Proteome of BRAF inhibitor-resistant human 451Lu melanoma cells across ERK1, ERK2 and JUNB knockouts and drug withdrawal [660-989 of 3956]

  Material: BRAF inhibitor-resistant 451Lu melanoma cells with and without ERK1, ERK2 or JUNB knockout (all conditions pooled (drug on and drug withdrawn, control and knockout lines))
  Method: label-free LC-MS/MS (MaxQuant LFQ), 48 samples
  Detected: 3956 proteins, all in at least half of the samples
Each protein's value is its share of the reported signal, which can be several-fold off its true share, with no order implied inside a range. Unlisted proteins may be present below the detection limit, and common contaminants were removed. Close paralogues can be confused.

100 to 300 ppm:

| Gene name | Description |
| --- | --- |
| ABCE1 | ATP-binding cassette sub-family E member 1 |
| ABCF1 | ATP-binding cassette sub-family F member 1 |
| ABCF2 | ATP-binding cassette sub-family F member 2 |
| ABHD10 | Palmitoyl-protein thioesterase ABHD10, mitochondrial |
| ACAA2 | 3-ketoacyl-CoA thiolase, mitochondrial |
| ACAD9 | Complex I assembly factor ACAD9, mitochondrial |
| ACBD3 | Golgi resident protein GCP60 |
| ACSS1 | Acetyl-coenzyme A synthetase 2-like, mitochondrial |
| ACTL6A | Actin-like protein 6A |
| ACTR2 | Actin-related protein 2 |
| ADNP | Activity-dependent neuroprotector homeobox protein |
| ADRM1 | Proteasomal ubiquitin receptor ADRM1 |
| AFG3L2 | Mitochondrial inner membrane m-AAA protease component AFG3L2 |
| AGPS | Alkyldihydroxyacetonephosphate synthase, peroxisomal |
| AKAP12 | A-kinase anchor protein 12 |
| AKR1A1 | Aldo-keto reductase family 1 member A1 |
| AKR1B1 | Aldo-keto reductase family 1 member B1 |
| ALDH1B1 | Aldehyde dehydrogenase X, mitochondrial |
| ALDH1L2 | Mitochondrial 10-formyltetrahydrofolate dehydrogenase |
| ALDH9A1 | 4-trimethylaminobutyraldehyde dehydrogenase |
| AP1M1 | AP-1 complex subunit mu-1 |
| AP2A1 | AP-2 complex subunit alpha-1 |
| AP2B1 | AP-2 complex subunit beta |
| APEX1 | DNA repair nuclease/redox regulator APEX1 |
| API5 | Apoptosis inhibitor 5 |
| ARCN1 | Coatomer subunit delta |
| ARFGAP1 | ADP-ribosylation factor GTPase-activating protein 1 |
| ARL6IP5 | PRA1 family protein 3 |
| ARPC1B | Actin-related protein 2/3 complex subunit 1B |
| ATAD3B | ATPase family AAA domain-containing protein 3B |
| ATL3 | Atlastin-3 |
| ATOX1 | Copper transport protein ATOX1 |
| ATP5F1C | ATP synthase F(1) complex subunit gamma, mitochondrial |
| ATP5F1D | ATP synthase F(1) complex subunit delta, mitochondrial |
| ATP5PB | ATP synthase peripheral stalk subunit b, mitochondrial |
| ATP5PO | ATP synthase peripheral stalk subunit OSCP, mitochondrial |
| ATP6V1C1 | V-type proton ATPase subunit C 1 |
| ATP6V1E1 | V-type proton ATPase subunit E 1 |
| ATXN2L | Ataxin-2-like protein |
| BAIAP2L1 | BAR/IMD domain-containing adapter protein 2-like 1 |
| BANF1 | Barrier-to-autointegration factor |
| BAZ1B | Tyrosine-protein kinase BAZ1B |
| BCAP29 | B-cell receptor-associated protein 29 |
| BMS1 | Ribosome biogenesis protein BMS1 homolog |
| BOLA2 | BolA-like protein 2 |
| BRIX1 | Ribosome biogenesis protein BRX1 homolog |
| CAPNS1 | Calpain small subunit 1 |
| CAPRIN1 | Caprin-1 |
| CAST | Calpastatin |
| CCAR1 | Cell division cycle and apoptosis regulator protein 1 |
| CCDC47 | PAT complex subunit CCDC47 |
| CD109 | CD109 antigen |
| CEBPZ | CCAAT/enhancer-binding protein zeta |
| CENPF | Centromere protein F |
| CEP72 | Centrosomal protein of 72 kDa |
| CHCHD2/CHCHD2P9 | Coiled-coil-helix-coiled-coil-helix domain-containing protein 2 |
| CHD1 | Chromodomain-helicase-DNA-binding protein 1 |
| CHORDC1 | Cysteine and histidine-rich domain-containing protein 1 |
| CIRBP | Cold-inducible RNA-binding protein |
| CKAP5 | Cytoskeleton-associated protein 5 |
| CLCN7 | H(+)/Cl(-) exchange transporter 7 |
| CLINT1 | Clathrin interactor 1 |
| CNDP2 | Cytosolic non-specific dipeptidase |
| CNPY2 | Protein canopy homolog 2 |
| COPB2 | Coatomer subunit beta' |
| COPG1 | Coatomer subunit gamma-1 |
| CORO1B | Coronin-1B |
| CPOX | Oxygen-dependent coproporphyrinogen-III oxidase, mitochondrial |
| CSDE1 | Cold shock domain-containing protein E1 |
| CTBP2 | C-terminal-binding protein 2 |
| CTSB | Cathepsin B |
| CYB5A | Cytochrome b5 |
| CYCS | Cytochrome c |
| CYGB | Cytoglobin |
| CYRIB | CYFIP-related Rac1 interactor B |
| DAD1 | Dolichyl-diphosphooligosaccharide--protein glycosyltransferase subunit DAD1 |
| DDRGK1 | DDRGK domain-containing protein 1 |
| DDX39A | ATP-dependent RNA helicase DDX39A |
| DDX3X/DDX3Y | ATP-dependent RNA helicase DDX3X |
| DDX42 | ATP-dependent RNA helicase DDX42 |
| DDX47 | Probable ATP-dependent RNA helicase DDX47 |
| DEK | Protein DEK |
| DKC1 | H/ACA ribonucleoprotein complex subunit DKC1 |
| DLAT | Dihydrolipoyllysine-residue acetyltransferase component of pyruvate dehydrogenase complex, mitochondrial |
| DNAJA1 | DnaJ homolog subfamily A member 1 |
| DNAJB1 | DnaJ homolog subfamily B member 1 |
| DNM2 | Dynamin-2 |
| DNMT1 | DNA (cytosine-5)-methyltransferase 1 |
| DOCK7 | Dedicator of cytokinesis protein 7 |
| DRG1 | Developmentally-regulated GTP-binding protein 1 |
| DSTN | Destrin |
| DUT | Deoxyuridine 5'-triphosphate nucleotidohydrolase, mitochondrial |
| EIF3E | Eukaryotic translation initiation factor 3 subunit E |
| EIF3J | Eukaryotic translation initiation factor 3 subunit J |
| EIF3M | Eukaryotic translation initiation factor 3 subunit M |
| EIF4A2 | Eukaryotic initiation factor 4A-II |
| EIF4G2 | Eukaryotic translation initiation factor 4 gamma 2 |
| EIF6 | Eukaryotic translation initiation factor 6 |
| ELAVL1 | ELAV-like protein 1 |
| ELOC | Elongin-C |
| EMC1 | ER membrane protein complex subunit 1 |
| EML4 | Echinoderm microtubule-associated protein-like 4 |
| EPS8 | Epidermal growth factor receptor kinase substrate 8 |
| ERLIN2 | Erlin-2 |
| ERP29 | Endoplasmic reticulum resident protein 29 |
| ESF1 | ESF1 homolog |
| ESYT2 | Extended synaptotagmin-2 |
| ETF1 | Eukaryotic peptide chain release factor subunit 1 |
| EWSR1 | RNA-binding protein EWS |
| FANCI | Fanconi anemia group I protein |
| FDPS | Farnesyl pyrophosphate synthase |
| FERMT2 | Fermitin family homolog 2 |
| FKBP3 | Peptidyl-prolyl cis-trans isomerase FKBP3 |
| FUBP3 | Far upstream element-binding protein 3 |
| G3BP2 | Ras GTPase-activating protein-binding protein 2 |
| G6PD | Glucose-6-phosphate 1-dehydrogenase |
| GALNT2 | Polypeptide N-acetylgalactosaminyltransferase 2 |
| GATD3 | Glutamine amidotransferase-like class 1 domain-containing protein 3, mitochondrial |
| GBE1 | 1,4-alpha-glucan-branching enzyme |
| GCN1 | Stalled ribosome sensor GCN1 |
| GDAP1 | Ganglioside-induced differentiation-associated protein 1 |
| GDI1 | Rab GDP dissociation inhibitor alpha |
| GNAI3 | Guanine nucleotide-binding protein G(i) subunit alpha-3 |
| GNB1 | Guanine nucleotide-binding protein G(I)/G(S)/G(T) subunit beta-1 |
| GNL3 | Guanine nucleotide-binding protein-like 3 |
| GORASP2 | Golgi reassembly-stacking protein 2 |
| GRSF1 | G-rich sequence factor 1 |
| HDHD5 | Haloacid dehalogenase-like hydrolase domain-containing 5 |
| HIBCH | 3-hydroxyisobutyryl-CoA hydrolase, mitochondrial |
| HK2 | Hexokinase-2 |
| HMGB2 | High mobility group protein B2 |
| HNRNPH3 | Heterogeneous nuclear ribonucleoprotein H3 |
| HNRNPUL1 | Heterogeneous nuclear ribonucleoprotein U-like protein 1 |
| HP1BP3 | Heterochromatin protein 1-binding protein 3 |
| HPCAL1 | Hippocalcin-like protein 1 |
| HPDL | 4-hydroxyphenylpyruvate dioxygenase-like protein |
| HSD17B12 | Very-long-chain 3-oxoacyl-CoA reductase |
| IARS1 | Isoleucine--tRNA ligase, cytoplasmic |
| ICAM1 | Intercellular adhesion molecule 1 |
| IDH3A | Isocitrate dehydrogenase [NAD] subunit alpha, mitochondrial |
| IDH3B | Isocitrate dehydrogenase [NAD] subunit beta, mitochondrial |
| IGF2BP2 | Insulin-like growth factor 2 mRNA-binding protein 2 |
| IPO5 | Importin-5 |
| LAMTOR1 | Ragulator complex protein LAMTOR1 |
| LARS1 | Leucine--tRNA ligase, cytoplasmic |
| LETM1 | Mitochondrial proton/calcium exchanger protein |
| LMAN2 | Vesicular integral-membrane protein VIP36 |
| LRPAP1 | Alpha-2-macroglobulin receptor-associated protein |
| LUC7L3 | Luc7-like protein 3 |
| MAD1L1 | Mitotic spindle assembly checkpoint protein MAD1 |
| MAGED2 | Melanoma-associated antigen D2 |
| MAGOH/MAGOHB | Protein mago nashi homolog |
| MAPK1 | Mitogen-activated protein kinase 1 |
| MARS1 | Methionine--tRNA ligase, cytoplasmic |
| MAVS | Mitochondrial antiviral-signaling protein |
| MCCC1 | Methylcrotonoyl-CoA carboxylase subunit alpha, mitochondrial |
| MDN1 | Midasin |
| ME2 | NAD-dependent malic enzyme, mitochondrial |
| MLEC | Malectin |
| MLPH | Melanophilin |
| MPST | 3-mercaptopyruvate sulfurtransferase |
| MTAP | S-methyl-5'-thioadenosine phosphorylase |
| MTCH2 | Mitochondrial carrier homolog 2 |
| MTHFD2 | Bifunctional methylenetetrahydrofolate dehydrogenase/cyclohydrolase, mitochondrial |
| MTPN | Myotrophin |
| MTREX | Exosome RNA helicase MTR4 |
| MTX1 | Metaxin-1 |
| NASP | Nuclear autoantigenic sperm protein |
| NAT10 | RNA cytidine acetyltransferase |
| NDUFAB1 | Acyl carrier protein, mitochondrial |
| NDUFS2 | NADH dehydrogenase [ubiquinone] iron-sulfur protein 2, mitochondrial |
| NEDD8 | Ubiquitin-like protein NEDD8 |
| NIFK | MKI67 FHA domain-interacting nucleolar phosphoprotein |
| NME2P1 | Putative nucleoside diphosphate kinase |
| NOC3L | Nucleolar complex protein 3 homolog |
| NSUN2 | RNA cytosine C(5)-methyltransferase NSUN2 |
| NUCB2 | Nucleobindin-2 |
| NUP155 | Nuclear pore complex protein Nup155 |
| NUP205 | Nuclear pore complex protein Nup205 |
| P3H1 | Prolyl 3-hydroxylase 1 |
| PABPN1 | Polyadenylate-binding protein 2 |
| PAFAH1B1 | Platelet-activating factor acetylhydrolase IB subunit beta |
| PCM1 | Pericentriolar material 1 protein |
| PDCD5 | Programmed cell death protein 5 |
| PDHA1 | Pyruvate dehydrogenase E1 component subunit alpha, somatic form, mitochondrial |
| PDHB | Pyruvate dehydrogenase E1 component subunit beta, mitochondrial |
| PDS5A | Sister chromatid cohesion protein PDS5 homolog A |
| PFDN2 | Prefoldin subunit 2 |
| PFKM | ATP-dependent 6-phosphofructokinase, muscle type |
| PITPNB | Phosphatidylinositol transfer protein beta isoform |
| PLIN3 | Perilipin-3 |
| PLOD1 | Procollagen-lysine,2-oxoglutarate 5-dioxygenase 1 |
| PLS3 | Plastin-3 |
| PMPCB | Mitochondrial-processing peptidase subunit beta |
| PNPT1 | Polyribonucleotide nucleotidyltransferase 1, mitochondrial |
| POLR2A | DNA-directed RNA polymerase II subunit RPB1 |
| PON2 | Serum paraoxonase/arylesterase 2 |
| PPIF | Peptidyl-prolyl cis-trans isomerase F, mitochondrial |
| PPM1G | Protein phosphatase 1G |
| PPP1CA | Serine/threonine-protein phosphatase PP1-alpha catalytic subunit |
| PRDX5 | Peroxiredoxin-5, mitochondrial |
| PRRC2C | Protein PRRC2C |
| PSMA7 | Proteasome subunit alpha type-7 |
| PSMD11 | 26S proteasome non-ATPase regulatory subunit 11 |
| PSMD12 | 26S proteasome non-ATPase regulatory subunit 12 |
| PSMD3 | 26S proteasome non-ATPase regulatory subunit 3 |
| PSMD4 | 26S proteasome non-ATPase regulatory subunit 4 |
| PSME2 | Proteasome activator complex subunit 2 |
| PSME3 | Proteasome activator complex subunit 3 |
| PTMS | Parathymosin |
| PTRH2 | Peptidyl-tRNA hydrolase 2, mitochondrial |
| PYCR1 | Pyrroline-5-carboxylate reductase 1, mitochondrial |
| QARS1 | Glutamine--tRNA ligase |
| RAB14 | Ras-related protein Rab-14 |
| RAB27A | Ras-related protein Rab-27A |
| RAB8B | Ras-related protein Rab-8B |
| RABEP1 | Rab GTPase-binding effector protein 1 |
| RAD50 | DNA repair protein RAD50 |
| RBM22 | Pre-mRNA-splicing factor RBM22 |
| RBM28 | RNA-binding protein 28 |
| RBM39 | RNA-binding protein 39 |
| RBM4 | RNA-binding protein 4 |
| RBM8A | RNA-binding protein 8A |
| RCC2 | Protein RCC2 |
| RDX | Radixin |
| RECQL | ATP-dependent DNA helicase Q1 |
| RIF1 | Telomere-associated protein RIF1 |
| RPA1 | Replication protein A 70 kDa DNA-binding subunit |
| RPL13A/RPL13AP3 | Large ribosomal subunit protein uL13 |
| RPL15 | Large ribosomal subunit protein eL15 |
| RPL27 | Large ribosomal subunit protein eL27 |
| RPL28 | Large ribosomal subunit protein eL28 |
| RPL29 | Large ribosomal subunit protein eL29 |
| RPS21 | Small ribosomal subunit protein eS21 |
| RPS25 | Small ribosomal subunit protein eS25 |
| RPS27 | Small ribosomal subunit protein eS27 |
| RPS28 | Small ribosomal subunit protein eS28 |
| RRP1 | Ribosomal RNA processing protein 1 homolog A |
| RRP12 | RRP12-like protein |
| RSF1 | Remodeling and spacing factor 1 |
| RTRAF | RNA transcription, translation and transport factor protein |
| S100A11 | Protein S100-A11 |
| S100A13 | Protein S100-A13 |
| S100B | Protein S100-B |
| SARNP | SAP domain-containing ribonucleoprotein |
| SART1 | U4/U6.U5 tri-snRNP-associated protein 1 |
| SCFD1 | Sec1 family domain-containing protein 1 |
| SCP2 | Sterol carrier protein 2 |
| SCRIB | Protein scribble homolog |
| SDF2L1 | Stromal cell-derived factor 2-like protein 1 |
| SDF4 | 45 kDa calcium-binding protein |
| SEC23A | Protein transport protein Sec23A |
| SEC31A | Protein transport protein Sec31A |
| SEMA4C | Semaphorin-4C |
| SF1 | Splicing factor 1 |
| SFXN1 | Sideroflexin-1 |
| SKIC8 | Superkiller complex protein 8 |
| SLC1A4 | Neutral amino acid transporter A |
| SLC1A5 | Neutral amino acid transporter B(0) |
| SLIRP | SRA stem-loop-interacting RNA-binding protein, mitochondrial |
| SMARCA4 | SWI/SNF-related matrix-associated actin-dependent regulator of chromatin subfamily A member 4 |
| SMC4 | Structural maintenance of chromosomes protein 4 |
| SNRPA1 | U2 small nuclear ribonucleoprotein A' |
| SNRPF | Small nuclear ribonucleoprotein F |
| SNW1 | SNW domain-containing protein 1 |
| SNX2 | Sorting nexin-2 |
| SNX5 | Sorting nexin-5 |
| SOAT1 | Sterol O-acyltransferase 1 |
| SPCS1 | Signal peptidase complex subunit 1 |
| SPCS2 | Signal peptidase complex subunit 2 |
| SRM | Spermidine synthase |
| SRP54 | Signal recognition particle subunit SRP54 |
| SRP68 | Signal recognition particle subunit SRP68 |
| SRP72 | Signal recognition particle subunit SRP72 |
| SRRM1 | Serine/arginine repetitive matrix protein 1 |
| SRSF1 | Serine/arginine-rich splicing factor 1 |
| SSR4 | Translocon-associated protein subunit delta |
| STAT1 | Signal transducer and activator of transcription 1-alpha/beta |
| STAU1 | Double-stranded RNA-binding protein Staufen homolog 1 |
| STIM1 | Stromal interaction molecule 1 |
| STMN1 | Stathmin |
| STOML2 | Stomatin-like protein 2, mitochondrial |
| STT3A | Dolichyl-diphosphooligosaccharide--protein glycosyltransferase subunit STT3A |
| STX7 | Syntaxin-7 |
| SUB1 | Activated RNA polymerase II transcriptional coactivator p15 |
| SUMO1 | Small ubiquitin-related modifier 1 |
| SUPT6H | Transcription elongation factor SPT6 |
| TACC1 | Transforming acidic coiled-coil-containing protein 1 |
| TARS1 | Threonine--tRNA ligase 1, cytoplasmic |
| TBCA | Tubulin-specific chaperone A |
| TBL1XR1 | F-box-like/WD repeat-containing protein TBL1XR1 |
| THNSL1 | Threonine synthase-like 1 |
| TM9SF4 | Transmembrane 9 superfamily member 4 |
| TMED9 | Transmembrane emp24 domain-containing protein 9 |
| TOMM70 | Mitochondrial import receptor subunit TOM70 |
| TOR1AIP1 | Torsin-1A-interacting protein 1 |
| TPP2 | Tripeptidyl-peptidase 2 |
| TPT1 | Translationally-controlled tumor protein |
| TPX2 | Targeting protein for Xklp2 |
| TRIM25 | E3 ubiquitin/ISG15 ligase TRIM25 |
| TRIP12 | E3 ubiquitin-protein ligase TRIP12 |
| TRPV2 | Transient receptor potential cation channel subfamily V member 2 |
| TUBB3 | Tubulin beta-3 chain |
| TXLNA | Alpha-taxilin |
| TXN2 | Thioredoxin, mitochondrial |
| TXNL1 | Thioredoxin-like protein 1 |
| U2SURP | U2 snRNP-associated SURP motif-containing protein |
| UBAP2L | Ubiquitin-associated protein 2-like |
| UBE2N/UBE2NL | Ubiquitin-conjugating enzyme E2 N |
| UBE2V1 | Ubiquitin-conjugating enzyme E2 variant 1 |
| UBR4 | E3 ubiquitin-protein ligase UBR4 |
| UGP2 | UTP--glucose-1-phosphate uridylyltransferase |
| UPF1 | Regulator of nonsense transcripts 1 |
| UPP1 | Uridine phosphorylase 1 |
| UQCRB | Cytochrome b-c1 complex subunit 7 |
| UQCRFS1/UQCRFS1P1 | Cytochrome b-c1 complex subunit Rieske, mitochondrial |
| VAMP3 | Vesicle-associated membrane protein 3 |
| VAPA | Vesicle-associated membrane protein-associated protein A |
| VCL | Vinculin |
| VDAC3 | Non-selective voltage-gated ion channel VDAC3 |
| VPS35 | Vacuolar protein sorting-associated protein 35 |
| WARS1 | Tryptophan--tRNA ligase, cytoplasmic |
| WDFY1 | WD repeat and FYVE domain-containing protein 1 |
| YBX3 | Y-box-binding protein 3 |
| ZC3H14 | Zinc finger CCCH domain-containing protein 14 |
| ZC3H15 | Zinc finger CCCH domain-containing protein 15 |
| ZC3HAV1 | Zinc finger CCCH-type antiviral protein 1 |
| ZNF207 | BUB3-interacting and GLEBS motif-containing protein ZNF207 |
| ZRANB2 | Zinc finger Ran-binding domain-containing protein 2 |
| ZYX | Zyxin |